# PC 46:9

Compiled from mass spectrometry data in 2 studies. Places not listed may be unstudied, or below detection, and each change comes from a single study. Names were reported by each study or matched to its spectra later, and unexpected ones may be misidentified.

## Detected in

• BT-549 cells (Homo sapiens) [1 study]
• testis (Mus musculus) [1 study]

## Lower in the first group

• testis of 8-10 week old male C57BL/6J mice | Fads2 knockout vs wild type | 18x (n=3)